Title: Protocadherin 17 (Pcdh17) in Mus musculus [E9PXF0]

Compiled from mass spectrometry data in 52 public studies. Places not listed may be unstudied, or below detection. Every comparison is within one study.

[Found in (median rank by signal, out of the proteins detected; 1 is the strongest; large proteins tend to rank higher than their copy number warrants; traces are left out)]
  cerebrospinal fluid  no. 840 of 1900 (4 studies, 680 to 930)
  liver sinusoidal endothelial cells  no. 1600 of 6500 (1 study)
  cortical neurons  no. 2000 of 6900 (3 studies, 560 to 4300)
  thalamus  no. 2700 of 8800 (1 study)
  hypothalamus  no. 2300 of 6200 (4 studies, 1700 to 2500)
  cortex  no. 2700 of 6700 (1 study)
  primary neurons  no. 3200 of 9200 (1 study)
  dentate gyrus  no. 2500 of 4700 (1 study)
  olfactory bulb  no. 2700 of 5200 (2 studies, 1500 to 3800)
  prefrontal cortex  no. 3000 of 5600 (4 studies, 2600 to 3500)
  hippocampal neurons  no. 3400 of 7300 (2 studies, 3300 to 3500)
  brain  no. 3500 of 6700 (13 studies, middle half 3000 to 3800)
  cultured hippocampal neurons  no. 3000 of 4400 (1 study)
  cerebral cortex  no. 3900 of 7100 (4 studies, 2500 to 4100)
  hippocampus  no. 3900 of 6800 (9 studies, middle half 2400 to 4100)
  striatum  no. 4100 of 6500 (3 studies, 3100 to 4800)
  kidney  no. 6200 of 11000 (1 study)
  liver  no. 6200 of 11000 (1 study)

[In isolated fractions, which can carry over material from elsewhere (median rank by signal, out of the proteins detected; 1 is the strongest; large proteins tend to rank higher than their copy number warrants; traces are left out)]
  inferior colliculus, synaptosome-enriched P2 fraction  no. 660 of 4700 (1 study)
  cerebral cortex, synaptoneurosomes  no. 1900 of 8600 (1 study)

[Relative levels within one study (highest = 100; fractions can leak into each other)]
  brain 100, liver 35, kidney 35

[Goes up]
  trametinib plus nintedanib (3 days) vs untreated — secreted proteins in concentrated culture supernatant of mouse 9091 pancreatic cancer cells — quantified only in 9091 day 3 (n=3)
  trametinib plus nintedanib (7 days) vs untreated — secreted proteins in concentrated culture supernatant of mouse 9091 pancreatic cancer cells — quantified only in 9091 day 7 (n=3)

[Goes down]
  4 weeks vs 1 week of age — brain of C57BL/6J mice — 2.6× (n=9)
  50 nM rapamycin (40 h) vs DMSO in Elp3 knockout cells — mouse EPP2 pancreatic cancer cells with doxycycline-induced Cas9 — 1.5× (n=5)

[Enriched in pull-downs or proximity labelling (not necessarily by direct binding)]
  anti-IgLON5 antibody-induced IgLON5 cluster proximity labeling vs control IgG labeling — primary hippocampal neurons from wild-type neonatal mice cultured to DIV12, biotinylated by antibody-guided proximity labeling — 6.1× (n=4)

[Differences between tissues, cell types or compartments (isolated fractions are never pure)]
  cranial vs spinal motor neurons, both untreated at 0 h — Mus musculus — 3.1× higher (n=2)
  kidney vs brain — Mus musculus — 2.9× lower (n=2)
  liver vs brain — Mus musculus — 2.9× lower (n=2)